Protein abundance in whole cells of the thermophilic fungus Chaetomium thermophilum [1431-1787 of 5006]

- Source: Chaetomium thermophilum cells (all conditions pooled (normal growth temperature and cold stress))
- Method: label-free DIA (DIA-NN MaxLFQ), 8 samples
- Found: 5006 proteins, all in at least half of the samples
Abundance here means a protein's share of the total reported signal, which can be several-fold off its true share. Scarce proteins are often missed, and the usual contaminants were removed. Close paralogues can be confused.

| symbol | name | abundance (ppm) |
| --- | --- | --- |
| CTHT_0072650 | Protein DOM34 homolog | 88 |
| CTHT_0006740 | F-box domain-containing protein | 88 |
| CTHT_0060420 | Ras GTPase activator-like protein | 87 |
| CTHT_0034820 | Ankyrin repeat-containing protein | 87 |
| CTHT_0055110 | Uncharacterized protein | 87 |
| CTHT_0070380 | Uncharacterized protein | 87 |
| CTHT_0026000 | RING-type domain-containing protein | 87 |
| CTHT_0056980 | ATP synthase F(0) complex subunit e, mitochondrial | 87 |
| CTHT_0019570 | biotin synthase | 87 |
| CTHT_0048740 | NADH dehydrogenase (Ubiquinone)-like protein | 87 |
| CTHT_0019150 | AP complex subunit beta | 87 |
| CTHT_0062080 | Putative nucleotide exchange factor | 86 |
| CTHT_0058050 | GOLD domain-containing protein | 86 |
| CTHT_0052070 | Putative heme binding protein | 86 |
| CTHT_0033590 | rRNA-processing protein FYV7 | 86 |
| CTHT_0026370 | Myotubularin phosphatase domain-containing protein | 86 |
| CTHT_0054520 | DNA-directed RNA polymerase subunit beta | 86 |
| CTHT_0003270 | TRAM, LAG1 and CLN8 domain-containing protein | 86 |
| CTHT_0068500 | CCR4-Not complex 3'-5'-exoribonuclease subunit Ccr4 | 86 |
| CTHT_0062660 | C3H1-type domain-containing protein | 86 |
| CTHT_0058180 | Putative mitochondrion protein | 86 |
| YTM1 | Ribosome biogenesis protein YTM1 | 86 |
| CTHT_0026420 | Ubiquitin carboxyl-terminal hydrolase-like protein | 86 |
| CTHT_0009050 | Large ribosomal subunit protein bL21m | 86 |
| CTHT_0051080 | Phosphoglycolate phosphatase-like protein | 86 |
| CTHT_0057410 | Meiotically up-regulated protein Msb1/Mug8 domain-containing protein | 86 |
| CTHT_0022630 | Large ribosomal subunit protein mL60 | 86 |
| CTHT_0054910 | MIP18 family-like domain-containing protein | 86 |
| CTHT_0066150 | Ubiquitin conjugating enzyme-like protein | 85 |
| CTHT_0023700 | RNA helicase | 85 |
| CTHT_0074700 | Mitochondrial import inner membrane translocase subunit TIM50 | 85 |
| CTHT_0009490 | Replication factor C subunit 2 | 85 |
| CTHT_0011920 | Pre-mRNA-splicing factor CWC24 | 85 |
| CTHT_0025930 | Cleavage and polyadenylation specificity factor subunit 5 | 85 |
| CTHT_0019110 | Programmed cell death protein 2 C-terminal domain-containing protein | 85 |
| CTHT_0048080 | MEMO1 family protein | 85 |
| CTHT_0045140 | non-specific serine/threonine protein kinase | 85 |
| CTHT_0011910 | Autophagy-related protein 3 | 85 |
| CTHT_0035010 | Uncharacterized protein | 85 |
| CTHT_0012250 | MICOS complex subunit mic19 | 85 |
| CTHT_0023240 | Actin cytoskeleton-regulatory complex protein PAN1 | 84 |
| CTHT_0041040 | ABC transporter domain-containing protein | 84 |
| CTHT_0008380 | CAP-Gly domain-containing protein | 84 |
| CTHT_0008520 | Putative mitochondrial carrier protein | 84 |
| CTHT_0031170 | Pantoate--beta-alanine ligase | 84 |
| CTHT_0050320 | Ribonuclease III-like protein | 84 |
| CTHT_0010950 | NADH-ubiquinone oxidoreductase | 84 |
| CTHT_0027080 | LAA1-like C-terminal TPR repeats domain-containing protein | 84 |
| CTHT_0002050 | RRM domain-containing protein | 84 |
| CTHT_0014320 | NADH dehydrogenase-like protein | 84 |
| CTHT_0042420 | Uncharacterized protein | 84 |
| CTHT_0061170 | GOLD domain-containing protein | 84 |
| CTHT_0057680 | Nab2-like CCCH zinc finger domain-containing protein | 84 |
| CTHT_0026450 | Ribosome maturation protein SDO1 | 84 |
| CTHT_0032550 | TAP42-like protein | 84 |
| CTHT_0016700 | Oxidoreductase-like protein | 83 |
| CTHT_0051690 | Threo-3-hydroxyaspartate ammonia-lyase-like protein | 83 |
| CTHT_0041730 | Ubiquitin conjugating enzyme-like protein | 83 |
| CTHT_0004120 | Putative transcription factor involved in RNA polymerase II transcription regulation | 83 |
| CTHT_0033240 | Large ribosomal subunit protein uL23m | 83 |
| CTHT_0068290 | Putative vacuolar protein sorting-associated protein | 83 |
| CTHT_0063470 | Translation initiation factor eIF2B subunit beta | 83 |
| CTHT_0011280 | BHLH domain-containing protein | 83 |
| CTHT_0032380 | RNA helicase-like protein | 83 |
| CTHT_0041710 | Prohibitin-like protein | 83 |
| CTHT_0023760 | cAMP-dependent protein kinase | 83 |
| CTHT_0070280 | Uncharacterized protein | 83 |
| CTHT_0022450 | Uncharacterized protein | 82 |
| CTHT_0027180 | NADH:ubiquinone reductase (non-electrogenic) | 82 |
| CTHT_0034530 | Mitochondrial division protein 1 | 82 |
| CTHT_0069200 | FAD-binding PCMH-type domain-containing protein | 82 |
| CTHT_0064560 | Amidohydrolase-related domain-containing protein | 82 |
| CTHT_0025430 | C2H2-type domain-containing protein | 82 |
| CTHT_0022820 | Sas10 C-terminal domain-containing protein | 82 |
| CTHT_0038300 | tRNA (guanine(26)-N(2))-dimethyltransferase | 82 |
| CTHT_0044290 | Ubiquitin carboxyl-terminal hydrolase-like protein | 82 |
| CTHT_0037530 | Transmembrane 9 superfamily member | 81 |
| CTHT_0067870 | Small ribosomal subunit protein uS9m | 81 |
| CTHT_0029810 | Uncharacterized protein | 81 |
| CTHT_0039150 | Cullin-1 | 81 |
| CTHT_0064880 | GYF domain-containing protein | 81 |
| CTHT_0051140 | DNA polymerase epsilon subunit B | 81 |
| CTHT_0012340 | Uncharacterized protein | 81 |
| CTHT_0029170 | Putative UPF0673 membrane protein | 81 |
| CTHT_0006030 | Alpha-keto ester reductase-like protein | 81 |
| CTHT_0051970 | Large ribosomal subunit protein bL17m | 81 |
| CTHT_0057380 | Uncharacterized protein | 81 |
| CTHT_0064280 | U1-type domain-containing protein | 81 |
| CTHT_0025530 | non-specific serine/threonine protein kinase | 81 |
| CTHT_0023360 | RNA binding protein | 81 |
| CTHT_0052810 | Vacuolar-sorting protein SNF7 | 80 |
| CTHT_0042390 | Small ribosomal subunit protein uS7m | 80 |
| CTHT_0061570 | Protein kinase domain-containing protein | 80 |
| CTHT_0039770 | Synthetase-like protein | 80 |
| CTHT_0019550 | Superoxide dismutase | 80 |
| CTHT_0024800 | Uncharacterized protein | 80 |
| CTHT_0064850 | 5'-Nucleotidase C-terminal domain-containing protein | 80 |
| CTHT_0050640 | Uncharacterized protein | 80 |
| CTHT_0033670 | DUF676 domain-containing protein | 80 |
| CTHT_0004340 | t-SNARE coiled-coil homology domain-containing protein | 80 |
| CTHT_0042530 | Ornithine cyclodeaminase-like protein | 80 |
| CTHT_0063680 | Putative VAMP-associated protein | 80 |
| CTHT_0068860 | Glutaredoxin domain-containing protein | 80 |
| CTHT_0031510 | Ribosomal RNA-processing protein 1 | 80 |
| CTHT_0030960 | Mucoidy inhibitor-like protein | 80 |
| CTHT_0057960 | PX domain-containing protein | 79 |
| CTHT_0032870 | ATP-dependent RNA helicase SUV3, mitochondrial | 79 |
| CTHT_0033160 | Protein HGH1 homolog | 79 |
| CTHT_0025660 | Large ribosomal subunit protein mL43 | 79 |
| CTHT_0037120 | 37S ribosomal protein S12-like protein | 79 |
| CTHT_0023020 | mRNA-capping enzyme subunit alpha | 79 |
| CTHT_0029680 | Large ribosomal subunit protein uL29m | 79 |
| CTHT_0071830 | Uncharacterized protein | 79 |
| CTHT_0054120 | Uncharacterized protein | 79 |
| CTHT_0050420 | Signal recognition particle 54 kDa protein | 79 |
| CTHT_0039330 | ATP synthase f chain-like protein | 79 |
| CTHT_0071060 | ribonucleoside-diphosphate reductase | 79 |
| CTHT_0020690 | D-lactate dehydrogenase (cytochrome) | 79 |
| CTHT_0015010 | Putative ankyrin repeat protein | 78 |
| CTHT_0000940 | Uncharacterized protein | 78 |
| CTHT_0017170 | Glutamate decarboxylase-like protein | 78 |
| CTHT_0058330 | Endoplasmic reticulum transmembrane protein | 78 |
| CTHT_0004080 | Putative transporter protein | 78 |
| CTHT_0066210 | Metalloendopeptidase-like protein | 77 |
| CTHT_0024080 | Uncharacterized protein | 77 |
| CTHT_0061970 | Putative cap-binding protein | 77 |
| CTHT_0027120 | Putative ADP-ribosylation factor | 77 |
| CTHT_0008730 | DENN domain-containing protein | 77 |
| CTHT_0010150 | PUM-HD domain-containing protein | 77 |
| CTHT_0051880 | Succinate dehydrogenase assembly factor 2, mitochondrial | 77 |
| CTHT_0051670 | NEDD8-conjugating enzyme UBC12 | 76 |
| CTHT_0031690 | Zn(2)-C6 fungal-type domain-containing protein | 76 |
| CTHT_0045130 | GOLD domain-containing protein | 76 |
| CTHT_0072170 | Uncharacterized protein | 76 |
| CTHT_0053940 | Putative transcriptional activator hap3 protein | 76 |
| CTHT_0019530 | Thymidylate synthase | 76 |
| CTHT_0027770 | Terpene cyclase/mutase family member | 76 |
| CTHT_0025010 | Putative 2 iron, 2 sulfur cluster binding protein | 76 |
| CTHT_0021740 | Large ribosomal subunit protein uL14m | 76 |
| CTHT_0057060 | NEDD8-activating enzyme E1 catalytic subunit | 76 |
| CTHT_0070970 | Coronin | 76 |
| CTHT_0029630 | DNA damage-inducible protein 1 | 76 |
| CTHT_0064890 | Uncharacterized protein | 76 |
| CTHT_0014430 | Thioredoxin-like protein | 76 |
| CTHT_0020270 | BRO1 domain-containing protein | 76 |
| CTHT_0032910 | Ferrochelatase | 76 |
| CTHT_0007720 | EDC4-like protein pdc1 beta-propeller domain-containing protein | 76 |
| EFM6 | Protein-lysine N-methyltransferase EFM6 | 76 |
| CTHT_0000170 | Uncharacterized protein | 75 |
| CTHT_0012480 | 5'-3' RNA helicase-like protein | 75 |
| EZH2 | Histone-lysine N-methyltransferase EZH2 | 75 |
| CTHT_0004700 | UDENN domain-containing protein | 75 |
| CTHT_0044730 | Thioesterase domain-containing protein | 75 |
| CTHT_0051090 | MAP kinase kinase-like protein | 75 |
| CTHT_0042710 | Putative fructosyl amino acid protein | 75 |
| NUP57 | Nucleoporin NUP57 | 75 |
| CTHT_0029580 | KH RNA-binding domain-containing protein | 75 |
| CTHT_0027980 | Cholesterol oxidase | 75 |
| CTHT_0047830 | Squalene synthase | 75 |
| CTHT_0017500 | RBR-type E3 ubiquitin transferase | 75 |
| CTHT_0046360 | Pseudouridine synthase RsuA/RluA-like domain-containing protein | 75 |
| CTHT_0004480 | Uncharacterized protein | 75 |
| CTHT_0064160 | Capsule polysaccharide biosynthesis protein | 75 |
| CTHT_0048930 | Ubiquitin thioesterase OTU | 74 |
| CTHT_0029760 | sterol 22-desaturase | 74 |
| CTHT_0039320 | Uncharacterized protein | 74 |
| CTHT_0023960 | Uncharacterized protein | 74 |
| CTHT_0074640 | Proline dehydrogenase | 74 |
| CTHT_0068190 | SAP domain-containing protein | 74 |
| CTHT_0030290 | Zinc finger domain-containing protein | 74 |
| CTHT_0052990 | Mitochondrial aspartate-glutamate transporter AGC1 | 74 |
| CTHT_0006540 | Ribosomal protein S15-like protein | 74 |
| CTHT_0038070 | Inositol hexakisphosphate and diphosphoinositol-pentakisphosphate kinase | 74 |
| CTHT_0070950 | non-specific serine/threonine protein kinase | 74 |
| CTHT_0034960 | Splicing factor 3a subunit 2-like protein | 74 |
| PNO1 | Pre-rRNA-processing protein PNO1 | 74 |
| CTHT_0069000 | BAR domain-containing protein | 74 |
| CTHT_0004130 | non-specific serine/threonine protein kinase | 74 |
| CTHT_0026030 | Negative regulator of the PHO system | 74 |
| CTHT_0072200 | Defective in cullin neddylation protein | 74 |
| CTHT_0062270 | tRNA pseudouridine(55) synthase | 74 |
| CTHT_0022090 | Delta(14)-sterol reductase | 74 |
| CTHT_0007230 | Uncharacterized protein | 74 |
| CTHT_0000620 | Large ribosomal subunit protein bL28m | 74 |
| CTHT_0005650 | Oxidoreductase-like protein | 73 |
| CTHT_0055710 | Alpha,alpha-trehalose phosphate synthase subunit-like protein | 73 |
| CTHT_0040070 | Uncharacterized protein | 73 |
| CTHT_0048280 | Nucleolar essential protein 1 | 73 |
| CTHT_0058370 | nicotinate phosphoribosyltransferase | 73 |
| CTHT_0030160 | Calcium-binding protein NCS-1 | 73 |
| CTHT_0059930 | Dl-glycerol-3-phosphatase-like protein | 73 |
| CTHT_0053980 | Probable 26S proteasome regulatory subunit p27 | 73 |
| CTHT_0000310 | DM2 domain-containing protein | 73 |
| CTHT_0060470 | Uncharacterized protein | 73 |
| CTHT_0067720 | Calcineurin subunit B | 73 |
| CTHT_0018030 | Transcription elongation factor SPT5 | 73 |
| CTHT_0012230 | phosphoadenylyl-sulfate reductase (thioredoxin) | 73 |
| CTHT_0030620 | Uncharacterized protein | 73 |
| CTHT_0060150 | Peptidase S54 rhomboid domain-containing protein | 73 |
| CTHT_0036630 | Spindle assembly checkpoint component MAD1 | 72 |
| CTHT_0030640 | Radical SAM core domain-containing protein | 72 |
| CTHT_0032490 | Small ribosomal subunit protein uS4m | 72 |
| CTHT_0014620 | Phosducin-like protein | 72 |
| CTHT_0034160 | Uncharacterized protein | 72 |
| CTHT_0048010 | WD repeat-containing protein JIP5 | 72 |
| CTHT_0013680 | Elongator complex protein 1 | 72 |
| CTHT_0041090 | Terpene synthase | 72 |
| CTHT_0028640 | Dehydrogenase-like protein | 72 |
| CTHT_0037080 | Phosphatase-like protein | 72 |
| CTHT_0043860 | Putative ribosomal protein | 72 |
| CTHT_0036200 | E3 ubiquitin-protein ligase CHIP | 72 |
| CTHT_0011390 | 37S ribosomal protein S35, mitochondrial | 72 |
| CTHT_0069410 | Uncharacterized protein | 71 |
| CTHT_0061690 | Nuclease-like protein | 71 |
| VPS13 | Intermembrane lipid transfer protein VPS13 | 71 |
| CTHT_0005270 | Peptidyl-prolyl cis-trans isomerase | 71 |
| CTHT_0063890 | Low molecular weight phosphotyrosine protein phosphatase-like protein | 71 |
| CTHT_0063020 | Endoplasmic reticulum-Golgi intermediate compartment protein | 71 |
| CTHT_0039860 | Uncharacterized protein | 71 |
| CTHT_0017020 | Cleavage and polyadenylation specificity factor subunit 2 | 71 |
| CTHT_0035270 | Diphthine methyl ester synthase | 71 |
| CTHT_0030870 | Putative glycolipid transporter protein | 71 |
| CTHT_0056850 | Adenylate cyclase | 71 |
| CTHT_0042630 | Mitochondrial 2-oxoglutarate/malate carrier protein | 71 |
| CTHT_0025680 | Large ribosomal subunit protein uL10 | 71 |
| CTHT_0000240 | Fatty acid desaturase domain-containing protein | 71 |
| CTHT_0007410 | serine--tRNA ligase | 71 |
| CTHT_0011100 | NADH-ubiquinone oxidoreductase-like protein | 71 |
| CTHT_0033310 | 2,5-diamino-6-ribosylamino-4(3H)-pyrimidinone 5'-phosphate reductase | 70 |
| CTHT_0054250 | Uncharacterized protein | 70 |
| CTHT_0037280 | Uncharacterized protein | 70 |
| CTHT_0030600 | Uncharacterized protein | 70 |
| ERB1 | Ribosome biogenesis protein ERB1 | 70 |
| CTHT_0063250 | DUF431 domain-containing protein | 70 |
| CTHT_0004660 | WD40 repeat-containing protein | 70 |
| CTHT_0014730 | Putative RNA binding protein | 70 |
| CTHT_0014990 | Uncharacterized protein | 70 |
| CTHT_0039220 | DNA replication licensing factor MCM6 | 70 |
| CTHT_0040370 | Ornithine decarboxylase antizyme | 70 |
| CTHT_0068050 | Putative FAD-binding protein | 70 |
| CTHT_0066060 | Putative translation initiation factor | 70 |
| CTHT_0035960 | ATP-dependent rRNA helicase rrp3-like protein | 70 |
| CTHT_0047090 | Uncharacterized protein | 70 |
| CTHT_0034060 | Cutinase transcription factor 1 alpha-like protein | 70 |
| CTHT_0023490 | Zn(2)-C6 fungal-type domain-containing protein | 70 |
| CTHT_0051100 | Transcription elongation factor Spt6 | 70 |
| CTHT_0038110 | Putative mRNA decapping protein | 70 |
| CTHT_0073170 | Uncharacterized protein | 70 |
| CTHT_0055100 | Nucleolar GTP-binding protein 2 | 70 |
| CTHT_0041180 | Phosphotransferase | 70 |
| CTHT_0009500 | Small conjugating protein ligase-like protein | 69 |
| CTHT_0052280 | Ubiquitin-like modifier-activating enzyme ATG7 | 69 |
| CTHT_0055170 | Ribosomal protein S8-like protein | 69 |
| CTHT_0057340 | Uncharacterized protein | 69 |
| CTHT_0038490 | Translocation protein SEC62 | 69 |
| CTHT_0046170 | General negative regulator of transcription subunit | 69 |
| CTHT_0025420 | Uncharacterized protein | 69 |
| CTHT_0009720 | Acylphosphatase-like domain-containing protein | 69 |
| CTHT_0042410 | Uncharacterized protein | 69 |
| CTHT_0050300 | Rubisco LSMT substrate-binding domain-containing protein | 69 |
| CTHT_0046790 | Uncharacterized protein | 69 |
| CTHT_0067640 | FAD-binding FR-type domain-containing protein | 69 |
| CTHT_0049090 | Glycosyl transferase CAP10 domain-containing protein | 68 |
| CTHT_0024120 | Putative GTP-binding protein | 68 |
| CTHT_0073840 | Folylpolyglutamate synthase | 68 |
| CTHT_0023140 | NADH-ubiquinone oxidoreductase B14 subunit-like protein | 68 |
| CTHT_0070890 | Protein arginine methyltransferase NDUFAF7 | 68 |
| CTHT_0031850 | alpha-glucosidase | 68 |
| CTHT_0026510 | Acetoacetate-CoA ligase-like protein | 68 |
| CTHT_0015430 | ferroxidase | 68 |
| CTHT_0011540 | Dolichyl-phosphate-mannose--protein mannosyltransferase | 68 |
| CTHT_0017380 | Vacuolar protein sorting-associated protein 74 | 68 |
| NUP120 | Nucleoporin NUP120 | 68 |
| CTHT_0008970 | Peroxisomal targeting signal receptor | 68 |
| CTHT_0000520 | Phosphatidylinositol transfer protein SFH5 | 68 |
| CTHT_0041320 | Ring finger-like protein | 68 |
| CTHT_0030090 | Protein-serine/threonine kinase | 68 |
| CTHT_0010920 | Uncharacterized protein | 68 |
| CTHT_0005690 | Small ribosomal subunit protein uS5m | 68 |
| CTHT_0033710 | RNA recognition motif-containing protein | 67 |
| CTHT_0047790 | Translin-like protein | 67 |
| CTHT_0074670 | Calcineurin-like phosphoesterase domain-containing protein | 67 |
| CTHT_0056460 | NADAR domain-containing protein | 67 |
| CTHT_0063190 | Uncharacterized protein | 67 |
| CTHT_0009380 | Pentatricopeptide repeat protein | 67 |
| CTHT_0019130 | Oxidoreductase-like protein | 67 |
| CTHT_0028860 | Single-stranded DNA binding protein 12k chain-like protein | 67 |
| CTHT_m000370 | NADH-ubiquinone oxidoreductase chain 5 | 67 |
| CTHT_0032880 | Ubiquitin carboxyl-terminal hydrolase | 67 |
| CTHT_0065750 | RING-type E3 ubiquitin transferase | 67 |
| CTHT_0045180 | Trafficking protein particle complex subunit 2-like protein | 67 |
| CTHT_0041450 | Putative transcription initiation factor | 67 |
| PolD3 | DNA polymerase delta subunit 3 | 67 |
| CTHT_0024790 | UPF0045 protein ECM15-like protein | 67 |
| CTHT_0004580 | Methyltransferase-like protein | 67 |
| CTHT_0073410 | P/Homo B domain-containing protein | 67 |
| CTHT_0025290 | Mitochondrial import inner membrane translocase subunit TIM14 | 67 |
| COQ5 | 2-methoxy-6-polyprenyl-1,4-benzoquinol methylase, mitochondrial | 66 |
| CTHT_0033700 | Methylenetetrahydrofolate reductase-like protein | 66 |
| CTHT_0043780 | Splicing factor srp2-like protein | 66 |
| CTHT_0034070 | BRO domain-containing protein 1 | 66 |
| CTHT_0030850 | ATP-dependent RNA helicase | 66 |
| CTHT_0036970 | Probable kinetochore protein NUF2 | 66 |
| CTHT_0021670 | Nudix hydrolase domain-containing protein | 66 |
| CTHT_0033890 | Vacuolar ATP synthase subunit d-like protein | 66 |
| CTHT_0047190 | Fe2OG dioxygenase domain-containing protein | 66 |
| CTHT_0038640 | Folic acid synthesis protein FOL1 | 66 |
| CTHT_0056640 | Putative cohesin complex protein | 66 |
| CTHT_0048810 | CDP-diacylglycerol--serine O-phosphatidyltransferase | 66 |
| CTHT_0042750 | General negative regulator of transcription subunit 1 | 66 |
| CTHT_0005180 | WW domain-containing protein | 66 |
| CTHT_0012510 | Malate synthase | 66 |
| CTHT_0009960 | DUF3824 domain-containing protein | 65 |
| CTHT_0022350 | Uncharacterized protein | 65 |
| CTHT_0049270 | DNA damage-binding protein CMR1 | 65 |
| CTHT_0003200 | AMP deaminase | 65 |
| CTHT_0027560 | 20S-pre-rRNA D-site endonuclease NOB1 | 65 |
| CTHT_0005470 | Chromosome transmission fidelity protein 4 | 65 |
| CTHT_0038460 | Thioredoxin domain-containing protein | 65 |
| CTHT_0028020 | Putative GTP-binding protein | 65 |
| CTHT_0048940 | Uncharacterized protein | 65 |
| CTHT_0046670 | Beta-glucosidase cel3A | 65 |
| CTHT_0024940 | Ribosomal protein L1-like protein | 65 |
| CTHT_0047230 | Anaphase-promoting complex subunit 4-like WD40 domain-containing protein | 65 |
| CTHT_0028540 | AMP-dependent synthetase/ligase domain-containing protein | 65 |
| CTHT_0062680 | Uncharacterized protein | 65 |
| CTHT_0046540 | Putative mitochondrial outer membrane beta-barrel protein | 65 |
| CTHT_0040500 | Mannose-6-phosphate isomerase | 65 |
| CTHT_0069790 | Histone acetyltransferase type B catalytic subunit | 65 |
| CTHT_0057050 | Putative DNA binding protein | 64 |
| CTHT_0002520 | NFACT RNA-binding domain-containing protein | 64 |
| CTHT_0015690 | Deoxyhypusine synthase | 64 |
| CTHT_0028600 | Dtdp-4-dehydrorhamnose reductase-like protein | 64 |
| CTHT_0036360 | Glycosyltransferase family 69 protein | 64 |
| CTHT_0038480 | Phospholipase | 64 |
| CTHT_0001410 | 37S ribosomal protein S25, mitochondrial | 64 |
| CTHT_0028360 | glycogenin glucosyltransferase | 64 |
| CTHT_0009140 | NADH-ubiquinone oxidoreductase-like protein | 64 |
| CTHT_0016610 | DNA mismatch repair protein msh2-like protein | 64 |
| CTHT_0065550 | Ubiquitin thiolesterase-like protein | 64 |
| CTHT_0004980 | LIM-domain binding protein-domain-containing protein | 64 |
| CTHT_0009870 | Uncharacterized protein | 64 |
| CTHT_0042600 | Helicase-like protein | 64 |
| CTHT_0026580 | Transmembrane GTPase-like protein | 64 |
| CTHT_0024250 | Deacetylase-like protein | 64 |
| CTHT_0030140 | DNA-directed RNA polymerases I, II, and III subunit RPABC1 | 64 |
| CTHT_0053200 | RNA helicase | 64 |
| CTHT_0067200 | Putative RNA binding protein | 63 |
| CTHT_0033880 | Pre-mRNA-splicing factor SYF1 | 63 |
| AIM41 | Altered inheritance of mitochondria protein 41 | 63 |
| CTHT_0007790 | Uncharacterized protein | 63 |
| CTHT_0037050 | D-amino-acid oxidase-like protein | 63 |
| CTHT_0022280 | ribonuclease Z | 63 |
| CTHT_0048310 | Tetratricopeptide repeat and J domain-containing co-chaperone DNJ1 | 63 |
| RSP5 | E3 ubiquitin-protein ligase RSP5 | 63 |
| CTHT_0009620 | Mitochondrial ATPase complex subunit ATP10 | 63 |
| CTHT_0063030 | Uncharacterized protein | 63 |